== Proteome changes after doxycycline-induced EWSR1-FLI1 knockdown in human TC-32 Ewing sarcoma cells ==

TC-32 cells, a Ewing sarcoma line driven by EWSR1-FLI1, carry a doxycycline-inducible shRNA against the fusion. Cells exposed to doxycycline for 96 hours were compared with untreated cells. The fusion is a chimeric transcription factor that activates targets through GGAA microsatellites and represses mesenchymal differentiation genes.

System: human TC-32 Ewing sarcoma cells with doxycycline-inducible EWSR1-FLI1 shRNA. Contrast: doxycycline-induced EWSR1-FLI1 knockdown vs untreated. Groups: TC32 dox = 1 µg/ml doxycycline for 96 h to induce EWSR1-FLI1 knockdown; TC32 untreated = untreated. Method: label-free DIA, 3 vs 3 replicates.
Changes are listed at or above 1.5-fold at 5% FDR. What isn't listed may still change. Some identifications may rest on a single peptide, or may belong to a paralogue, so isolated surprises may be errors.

Of 5157 proteins compared, 74 were higher and 39 lower in “TC32 dox” than in “TC32 untreated”.

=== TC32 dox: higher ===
gene_name	description	fold_change	same_direction_in
DKK1	Dickkopf-related protein 1	6.4-fold	3/3
SELENBP1	Methanethiol oxidase	5.1-fold	3/3
CRYAB	Alpha-crystallin B chain	4.7-fold	3/3
TAGLN	Transgelin	4-fold	3/3
PLEKHA7	Pleckstrin homology domain-containing family A member 7	3.5-fold	3/3
RASA3	Ras GTPase-activating protein 3	3.4-fold	3/3
LMCD1	LIM and cysteine-rich domains protein 1	2.8-fold	3/3
THY1	Thy-1 membrane glycoprotein	2.8-fold	3/3
S100A10	Protein S100-A10	2.7-fold	3/3
MGP	Matrix Gla protein	2.6-fold	3/3
CALD1	Caldesmon	2.4-fold	3/3
RNASET2	Ribonuclease T2	2.2-fold	3/3
CCN1	CCN family member 1	2.2-fold	3/3
MAST3	Microtubule-associated serine/threonine-protein kinase 3	2.1-fold	3/3
FOXO1	Forkhead box protein O1	2.1-fold	3/3
ALDH1A1	Aldehyde dehydrogenase 1A1	2.1-fold	3/3
GBP2	Guanylate-binding protein 2	2.1-fold	3/3
PALM	Paralemmin-1	2-fold	3/3
FN1	Fibronectin	2-fold	3/3
CCDC158	Coiled-coil domain-containing protein 158	2-fold	3/3
SLC9B2	Sodium/hydrogen exchanger 9B2	2-fold	3/3
DUOX1	Dual oxidase 1	2-fold	3/3
CNN3	Calponin-3	2-fold	3/3
ZFYVE1	Zinc finger FYVE domain-containing protein 1	2-fold	3/3
SCN7A	Sodium channel protein type 7 subunit alpha	2-fold	3/3
SSBP3	Single-stranded DNA-binding protein 3	1.9-fold	3/3
MTSS2	Protein MTSS 2	1.9-fold	3/3
DSG2	Desmoglein-2	1.9-fold	3/3
ZYX	Zyxin	1.8-fold	3/3
FNBP1L	Formin-binding protein 1-like	1.8-fold	3/3
VIM	Vimentin	1.8-fold	3/3
UNG	Uracil-DNA glycosylase	1.8-fold	3/3
CIZ1	Cip1-interacting zinc finger protein	1.8-fold	3/3
BST1	ADP-ribosyl cyclase/cyclic ADP-ribose hydrolase 2	1.8-fold	3/3
FIG4	Polyphosphoinositide phosphatase	1.8-fold	3/3
CRABP1	Cellular retinoic acid-binding protein 1	1.8-fold	3/3
RDH10	Retinol dehydrogenase 10	1.7-fold	3/3
PBXIP1	Pre-B-cell leukemia transcription factor-interacting protein 1	1.7-fold	3/3
TBC1D4	TBC1 domain family member 4	1.7-fold	3/3
GNAI1	Guanine nucleotide-binding protein G(i) subunit alpha-1	1.7-fold	3/3
NOL3	Nucleolar protein 3	1.7-fold	3/3
S100A6	Protein S100-A6	1.7-fold	3/3
IGFBP2	Insulin-like growth factor-binding protein 2	1.7-fold	3/3
ARHGAP31	Rho GTPase-activating protein 31	1.7-fold	3/3
FRZB	Secreted frizzled-related protein 3	1.7-fold	3/3
GJA1	Gap junction alpha-1 protein	1.7-fold	3/3
TIPARP	Protein mono-ADP-ribosyltransferase TIPARP	1.7-fold	3/3
ENPEP	Glutamyl aminopeptidase	1.7-fold	3/3
NMT2	Glycylpeptide N-tetradecanoyltransferase 2	1.6-fold	3/3
MYADM	Myeloid-associated differentiation marker	1.6-fold	3/3
C1orf198	Uncharacterized protein C1orf198	1.6-fold	3/3
FKBP9	Peptidyl-prolyl cis-trans isomerase FKBP9	1.6-fold	3/3
TRAPPC9	Trafficking protein particle complex subunit 9	1.6-fold	3/3
DES	Desmin	1.6-fold	3/3
SCRN2	Secernin-2	1.6-fold	3/3
RBM3	RNA-binding protein 3	1.6-fold	3/3
SEPTIN3	Neuronal-specific septin-3	1.6-fold	3/3
PTPN14	Tyrosine-protein phosphatase non-receptor type 14	1.6-fold	3/3
TNFAIP8	Tumor necrosis factor alpha-induced protein 8	1.6-fold	3/3
PARVA	Alpha-parvin	1.6-fold	3/3
CNN2	Calponin-2	1.6-fold	3/3
FSTL1	Follistatin-related protein 1	1.6-fold	3/3
COL1A2	Collagen alpha-2(I) chain	1.6-fold	3/3
RBM5	RNA-binding protein 5	1.6-fold	3/3
GSN	Gelsolin	1.6-fold	3/3
SMARCA1	SWI/SNF-related matrix-associated actin-dependent regulator of chromatin subfamily A member 1	1.6-fold	3/3
PRKD2	Serine/threonine-protein kinase D2	1.5-fold	3/3
MCAM	Cell surface glycoprotein MUC18	1.5-fold	3/3
ANXA2	Annexin A2	1.5-fold	3/3
THRAP3	Thyroid hormone receptor-associated protein 3	1.5-fold	3/3
STING1	Stimulator of interferon genes protein	1.5-fold	3/3
NQO1	NAD(P)H dehydrogenase [quinone] 1	1.5-fold	3/3
LXN	Latexin	1.5-fold	3/3
RPS6KB1	Ribosomal protein S6 kinase beta-1	1.5-fold	3/3

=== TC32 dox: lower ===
gene	protein_name	fold_change	same_direction_in
ELMO2	Engulfment and cell motility protein 2	5.2-fold	3/3
CXCR4	C-X-C chemokine receptor type 4	3-fold	3/3
AKR1B10	Aldo-keto reductase family 1 member B10	2.6-fold	3/3
AMER2	APC membrane recruitment protein 2	2.4-fold	3/3
TGFB1	Transforming growth factor beta-1 proprotein	2.4-fold	3/3
IRS2	Insulin receptor substrate 2	2.4-fold	3/3
PADI2	Protein-arginine deiminase type-2	2.2-fold	3/3
FCGRT	IgG receptor FcRn large subunit p51	2.2-fold	3/3
CES1	Liver carboxylesterase 1	2.2-fold	3/3
IGSF3	Immunoglobulin superfamily member 3	2.2-fold	3/3
TMEM164	Transmembrane protein 164	1.9-fold	3/3
GSTM4	Glutathione S-transferase Mu 4	1.9-fold	3/3
YBX3	Y-box-binding protein 3	1.9-fold	3/3
SLC5A6	Sodium-dependent multivitamin transporter	1.8-fold	3/3
CCDC8	Coiled-coil domain-containing protein 8	1.8-fold	3/3
SLC1A4	Neutral amino acid transporter A	1.7-fold	3/3
TYSND1	Peroxisomal leader peptide-processing protease	1.7-fold	3/3
NGFR	Tumor necrosis factor receptor superfamily member 16	1.7-fold	3/3
KBTBD11	Kelch repeat and BTB domain-containing protein 11	1.7-fold	3/3
JPH1	Junctophilin-1	1.7-fold	3/3
PLXDC2	Plexin domain-containing protein 2	1.7-fold	3/3
WDR7	WD repeat-containing protein 7	1.6-fold	3/3
ARHGEF1	Rho guanine nucleotide exchange factor 1	1.6-fold	3/3
LRATD2	Protein LRATD2	1.6-fold	3/3
SMPD1	Sphingomyelin phosphodiesterase	1.6-fold	3/3
AS3MT	Arsenite methyltransferase	1.6-fold	3/3
SLC3A2	Amino acid transporter heavy chain SLC3A2	1.6-fold	3/3
ASNS	Asparagine synthetase [glutamine-hydrolyzing]	1.6-fold	3/3
MYO10	Unconventional myosin-X	1.6-fold	3/3
BBS9	Protein PTHB1	1.6-fold	3/3
NUDT15	Nucleotide triphosphate diphosphatase NUDT15	1.6-fold	3/3
SLC7A6	Y+L amino acid transporter 2	1.6-fold	3/3
MRI1	Methylthioribose-1-phosphate isomerase	1.6-fold	3/3
SLC7A5	Large neutral amino acids transporter small subunit 1	1.5-fold	3/3
KCT2	Keratinocyte-associated transmembrane protein 2	1.5-fold	3/3
SLC1A5	Neutral amino acid transporter B(0)	1.5-fold	3/3
EIF3C	Eukaryotic translation initiation factor 3 subunit C	1.5-fold	3/3
NCAM2	Neural cell adhesion molecule 2	1.5-fold	3/3
SYT1	Synaptotagmin-1	1.5-fold	3/3

After knockdown, the Wnt antagonist DKK1 and actin-cytoskeleton proteins (TAGLN, CALD1, ZYX, CNN2, CNN3) rise together with fibronectin and matrix Gla protein, a shift toward a mesenchymal state. Among the falling proteins are the chemokine receptor CXCR4 and the nerve growth factor receptor NGFR.